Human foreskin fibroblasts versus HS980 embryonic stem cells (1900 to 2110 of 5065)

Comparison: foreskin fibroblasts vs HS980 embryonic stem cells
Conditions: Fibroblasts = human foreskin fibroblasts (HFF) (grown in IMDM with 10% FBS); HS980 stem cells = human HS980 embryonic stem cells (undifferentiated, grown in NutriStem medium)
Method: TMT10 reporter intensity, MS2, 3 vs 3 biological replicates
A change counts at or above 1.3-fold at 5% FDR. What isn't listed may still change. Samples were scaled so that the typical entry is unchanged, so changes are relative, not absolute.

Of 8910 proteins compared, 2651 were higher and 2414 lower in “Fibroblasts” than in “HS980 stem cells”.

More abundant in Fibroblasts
DUSP1 Dual specificity protein phosphatase 1 | 2.1-fold
WASHC4 WASH complex subunit 4 | 2.1-fold
TRAM1 Translocating chain-associated membrane protein 1 | 2.1-fold
SNX18 Sorting nexin-18 | 2.1-fold
FAM114A2 Protein FAM114A2 | 2.1-fold
MSRA Mitochondrial peptide methionine sulfoxide reductase | 2.1-fold
RGS10 Regulator of G-protein signaling 10 | 2.1-fold
MBNL2 Muscleblind-like protein 2 | 2.1-fold
AGTRAP Type-1 angiotensin II receptor-associated protein | 2.1-fold
BPNT2 Golgi-resident adenosine 3',5'-bisphosphate 3'-phosphatase | 2.1-fold
NOG Noggin | 2.1-fold
RRBP1 Ribosome-binding protein 1 | 2.1-fold
RAB7A Ras-related protein Rab-7a | 2.1-fold
HMOX1 Heme oxygenase 1 | 2.1-fold
PHLDB2 Pleckstrin homology-like domain family B member 2 | 2.1-fold
UGT8 2-hydroxyacylsphingosine 1-beta-galactosyltransferase | 2.1-fold
C7orf25 UPF0415 protein C7orf25 | 2.1-fold
RAB5C Ras-related protein Rab-5C | 2.1-fold
KIF5B Kinesin-1 heavy chain | 2.1-fold
MVB12A Multivesicular body subunit 12A | 2.1-fold
FOXN3 Forkhead box protein N3 | 2.1-fold
MYL12A/MYL12B Myosin regulatory light chain 12A | 2.1-fold
SH3RF1 E3 ubiquitin-protein ligase SH3RF1 | 2.1-fold
RCN1 Reticulocalbin-1 | 2.1-fold
EVI5L EVI5-like protein | 2.1-fold
ARPC3 Actin-related protein 2/3 complex subunit 3 | 2.1-fold
DUSP3 Dual specificity protein phosphatase 3 | 2.1-fold
SDCCAG8 Serologically defined colon cancer antigen 8 | 2.1-fold
PPP3CA Protein phosphatase 3 catalytic subunit alpha | 2.1-fold
DOK1 Docking protein 1 | 2.1-fold
SMPDL3A Cyclic GMP-AMP phosphodiesterase SMPDL3A | 2.1-fold
IFFO2 Intermediate filament family orphan 2 | 2.1-fold
NPR2 Atrial natriuretic peptide receptor 2 | 2.1-fold
TXNRD1 Thioredoxin reductase 1, cytoplasmic | 2.1-fold
R3HDM2 R3H domain-containing protein 2 | 2.1-fold
CTDSPL CTD small phosphatase-like protein | 2.1-fold
SEPTIN11 Septin-11 | 2.1-fold
PLXND1 Plexin-D1 | 2.1-fold
CYLD Ubiquitin carboxyl-terminal hydrolase CYLD | 2.1-fold
DLC1 Rho GTPase-activating protein 7 | 2.1-fold
HSPA12A Heat shock 70 kDa protein 12A | 2.1-fold
PON2 Serum paraoxonase/arylesterase 2 | 2.1-fold
UFL1 E3 UFM1-protein ligase 1 | 2.1-fold
FRMD4A FERM domain-containing protein 4A | 2.1-fold
OSBPL1A Oxysterol-binding protein-related protein 1 | 2.1-fold
COMMD7 COMM domain-containing protein 7 | 2.1-fold
SUMF2 Inactive C-alpha-formylglycine-generating enzyme 2 | 2.1-fold
PXK PX domain-containing protein kinase-like protein | 2.1-fold
OXSM 3-oxoacyl-[acyl-carrier-protein] synthase, mitochondrial | 2-fold
PTK2B Protein-tyrosine kinase 2-beta | 2-fold
ACTN1 Alpha-actinin-1 | 2-fold
ATP9A Probable phospholipid-transporting ATPase IIA | 2-fold
DYM Dymeclin | 2-fold
RAD23A UV excision repair protein RAD23 homolog A | 2-fold
SH3BP5L SH3 domain-binding protein 5-like | 2-fold
SECISBP2L Selenocysteine insertion sequence-binding protein 2-like | 2-fold
REEP5 Receptor expression-enhancing protein 5 | 2-fold
L3HYPDH Trans-3-hydroxy-L-proline dehydratase | 2-fold
ELMO2 Engulfment and cell motility protein 2 | 2-fold
RIN3 Ras and Rab interactor 3 | 2-fold
NDFIP1 NEDD4 family-interacting protein 1 | 2-fold
MROH1 Maestro heat-like repeat-containing protein family member 1 | 2-fold
RAB31 Ras-related protein Rab-31 | 2-fold
MYL6 Myosin light polypeptide 6 | 2-fold
VPS52 Vacuolar protein sorting-associated protein 52 homolog | 2-fold
MYO9B Unconventional myosin-IXb | 2-fold
ARHGEF40 Rho guanine nucleotide exchange factor 40 | 2-fold
CLCC1 Chloride channel CLIC-like protein 1 | 2-fold
GPX7 Glutathione peroxidase 7 | 2-fold
PLCD3 1-phosphatidylinositol 4,5-bisphosphate phosphodiesterase delta-3 | 2-fold
FBXL2 F-box/LRR-repeat protein 2 | 2-fold
GSTA4 Glutathione S-transferase A4 | 2-fold
RELL1 RELT-like protein 1 | 2-fold
TGFB1 Transforming growth factor beta-1 proprotein | 2-fold
KCNAB2 Voltage-gated potassium channel subunit beta-2 | 2-fold
ITFG1 T-cell immunomodulatory protein | 2-fold
MAP4K5 Mitogen-activated protein kinase kinase kinase kinase 5 | 2-fold
CRACD Capping protein-inhibiting regulator of actin dynamics | 2-fold
ADGRL3 Latrophilin-3 | 2-fold
SLC16A7 Monocarboxylate transporter 2 | 2-fold
BORCS7 BLOC-1-related complex subunit 7 | 2-fold
TRNP1 TMF-regulated nuclear protein 1 | 2-fold
S100A10 Protein S100-A10 | 2-fold
KIAA0513 Uncharacterized protein KIAA0513 | 2-fold
RIMKLB Beta-citrylglutamate synthase B | 2-fold
TMEM43 Transmembrane protein 43 | 2-fold
BMP2K BMP-2-inducible protein kinase | 2-fold
SLC2A10 Solute carrier family 2, facilitated glucose transporter member 10 | 2-fold
C2CD2 C2 domain-containing protein 2 | 2-fold
SNX29 Sorting nexin-29 | 2-fold
TBC1D10B TBC1 domain family member 10B | 2-fold
ZKSCAN1 Zinc finger protein with KRAB and SCAN domains 1 | 2-fold
SDC1 Syndecan-1 | 2-fold
FDXR NADPH:adrenodoxin oxidoreductase, mitochondrial | 2-fold
GOLT1B Vesicle transport protein GOT1B | 2-fold
B3GAT3 Galactosylgalactosylxylosylprotein 3-beta-glucuronosyltransferase 3 | 2-fold
MGAT4B Alpha-1,3-mannosyl-glycoprotein 4-beta-N-acetylglucosaminyltransferase B | 2-fold
ARHGAP31 Rho GTPase-activating protein 31 | 2-fold
FCGRT IgG receptor FcRn large subunit p51 | 2-fold
MSRB2 Methionine-R-sulfoxide reductase B2, mitochondrial | 2-fold
PLEKHO2 Pleckstrin homology domain-containing family O member 2 | 2-fold
PSTPIP2 Proline-serine-threonine phosphatase-interacting protein 2 | 2-fold
PARVB Beta-parvin | 2-fold
RTN4 Reticulon | 2-fold
JAK1 Tyrosine-protein kinase JAK1 | 2-fold

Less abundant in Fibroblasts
AEBP2 Zinc finger protein AEBP2 | 1.7-fold
RMND5B E3 ubiquitin-protein transferase RMND5B | 1.7-fold
YIPF1 Protein YIPF1 | 1.7-fold
PALS2 Protein PALS2 | 1.7-fold
HNRNPA1/HNRNPA1L2/HNRNPA1L3 Heterogeneous nuclear ribonucleoprotein A1 | 1.7-fold
SNU13 NHP2-like protein 1 | 1.7-fold
PIAS4 E3 SUMO-protein ligase PIAS4 | 1.7-fold
SORT1 Sortilin | 1.7-fold
RNF20 E3 ubiquitin-protein ligase BRE1A | 1.7-fold
PIK3C2B Phosphatidylinositol 4-phosphate 3-kinase C2 domain-containing subunit beta | 1.7-fold
SFRP1 Secreted frizzled-related protein 1 | 1.7-fold
ZNF638 Zinc finger protein 638 | 1.7-fold
TIMM13 Mitochondrial import inner membrane translocase subunit Tim13 | 1.7-fold
NEB Nebulin | 1.7-fold
RFC1 Replication factor C subunit 1 | 1.7-fold
RYBP RING1 and YY1-binding protein | 1.7-fold
MRPS2 Small ribosomal subunit protein uS2m | 1.7-fold
ID1 DNA-binding protein inhibitor ID-1 | 1.7-fold
SLC25A5 ADP/ATP translocase 2 | 1.7-fold
CDKAL1 Threonylcarbamoyladenosine tRNA methylthiotransferase | 1.7-fold
ZNF845 Zinc finger protein 845 | 1.7-fold
HNRNPM Heterogeneous nuclear ribonucleoprotein M | 1.7-fold
SAE1 SUMO-activating enzyme subunit 1 | 1.7-fold
SAMHD1 Deoxynucleoside triphosphate triphosphohydrolase SAMHD1 | 1.7-fold
L2HGDH L-2-hydroxyglutarate dehydrogenase, mitochondrial | 1.7-fold
GART Trifunctional purine biosynthetic protein adenosine-3 | 1.7-fold
NOP9 Nucleolar protein 9 | 1.7-fold
PHF5A PHD finger-like domain-containing protein 5A | 1.7-fold
GTF3C5 General transcription factor 3C polypeptide 5 | 1.7-fold
HSD17B4 Peroxisomal multifunctional enzyme type 2 | 1.7-fold
DSG2 Desmoglein-2 | 1.7-fold
SMC1A Structural maintenance of chromosomes protein 1A | 1.7-fold
EED Polycomb protein EED | 1.7-fold
KDM1A Lysine-specific histone demethylase 1A | 1.7-fold
KAT8 Histone acetyltransferase KAT8 | 1.7-fold
RNF2 E3 ubiquitin-protein ligase RING2 | 1.7-fold
AGPAT5 1-acyl-sn-glycerol-3-phosphate acyltransferase epsilon | 1.7-fold
RBPJ Recombining binding protein suppressor of hairless | 1.7-fold
DDX28 Probable ATP-dependent RNA helicase DDX28 | 1.7-fold
RAD21 Double-strand-break repair protein rad21 homolog | 1.7-fold
CDK12 Cyclin-dependent kinase 12 | 1.7-fold
MTARC1 Mitochondrial amidoxime-reducing component 1 | 1.7-fold
PRR14L Protein PRR14L | 1.7-fold
RANBP2 E3 SUMO-protein ligase RanBP2 | 1.7-fold
HNRNPA0 Heterogeneous nuclear ribonucleoprotein A0 | 1.7-fold
YY1 Transcriptional repressor protein YY1 | 1.7-fold
NONO Non-POU domain-containing octamer-binding protein | 1.7-fold
ZC3H18 Zinc finger CCCH domain-containing protein 18 | 1.7-fold
POLR3D DNA-directed RNA polymerase III subunit RPC4 | 1.7-fold
LIG1 DNA ligase 1 | 1.7-fold
SRSF5 Serine/arginine-rich splicing factor 5 | 1.7-fold
FBXO2 F-box only protein 2 | 1.7-fold
NLE1 Notchless protein homolog 1 | 1.7-fold
EHMT2 Histone-lysine N-methyltransferase EHMT2 | 1.7-fold
MCMBP Mini-chromosome maintenance complex-binding protein | 1.7-fold
TTC19 Tetratricopeptide repeat protein 19, mitochondrial | 1.7-fold
RPGR X-linked retinitis pigmentosa GTPase regulator | 1.7-fold
ZNF706 Zinc finger protein 706 | 1.7-fold
RAB3D Ras-related protein Rab-3D | 1.7-fold
POMK Protein O-mannose kinase | 1.7-fold
NSMCE4A Non-structural maintenance of chromosomes element 4 homolog A | 1.7-fold
SKA1 SKA complex subunit 1 | 1.7-fold
PFAS Phosphoribosylformylglycinamidine synthase | 1.7-fold
DDX18 ATP-dependent RNA helicase DDX18 | 1.7-fold
NIFK MKI67 FHA domain-interacting nucleolar phosphoprotein | 1.7-fold
CARMIL1 F-actin-uncapping protein LRRC16A | 1.7-fold
PNN Pinin | 1.7-fold
MED28 Mediator of RNA polymerase II transcription subunit 28 | 1.6-fold
POLR3E DNA-directed RNA polymerase III subunit RPC5 | 1.6-fold
SEC61A2 Protein transport protein Sec61 subunit alpha isoform 2 | 1.6-fold
ZNF589 Zinc finger protein 589 | 1.6-fold
GATAD2A Transcriptional repressor p66-alpha | 1.6-fold
ATN1 Atrophin-1 | 1.6-fold
GEMIN5 Gem-associated protein 5 | 1.6-fold
PLEKHA5 Pleckstrin homology domain-containing family A member 5 | 1.6-fold
NOSIP Nitric oxide synthase-interacting protein | 1.6-fold
DDX20 Probable ATP-dependent RNA helicase DDX20 | 1.6-fold
AP1S2 AP-1 complex subunit sigma-2 | 1.6-fold
CACNA2D2 Voltage-dependent calcium channel subunit alpha-2/delta-2 | 1.6-fold
BRD7 Bromodomain-containing protein 7 | 1.6-fold
DCAF7 DDB1- and CUL4-associated factor 7 | 1.6-fold
METTL5 rRNA N(6)-adenosine-methyltransferase METTL5 | 1.6-fold
CMSS1 Protein CMSS1 | 1.6-fold
TRMT10C tRNA methyltransferase 10 homolog C | 1.6-fold
SRRM1 Serine/arginine repetitive matrix protein 1 | 1.6-fold
FBXO30 F-box only protein 30 | 1.6-fold
JPT1 Jupiter microtubule associated homolog 1 | 1.6-fold
PPM1H Protein phosphatase 1H | 1.6-fold
FASTKD5 FAST kinase domain-containing protein 5, mitochondrial | 1.6-fold
POP7 Ribonuclease P protein subunit p20 | 1.6-fold
PGM2L1 Glucose 1,6-bisphosphate synthase | 1.6-fold
CENATAC Centrosomal AT-AC splicing factor | 1.6-fold
CDC25C M-phase inducer phosphatase 3 | 1.6-fold
TP53I11 Tumor protein p53-inducible protein 11 | 1.6-fold
NOL9 Polynucleotide 5'-hydroxyl-kinase NOL9 | 1.6-fold
TMPO Lamina-associated polypeptide 2, isoform alpha | 1.6-fold
ZNF195 Zinc finger protein 195 | 1.6-fold
KIF22 Kinesin-like protein KIF22 | 1.6-fold
DYNLT2B Dynein light chain Tctex-type protein 2B | 1.6-fold
TTF1 Transcription termination factor 1 | 1.6-fold
THOC1 THO complex subunit 1 | 1.6-fold
RRM2B Ribonucleoside-diphosphate reductase subunit M2 B | 1.6-fold
DOCK2 Dedicator of cytokinesis protein 2 | 1.6-fold
C1QBP Complement component 1 Q subcomponent-binding protein, mitochondrial | 1.6-fold
TCERG1 Transcription elongation regulator 1 | 1.6-fold
TSKU Tsukushi | 1.6-fold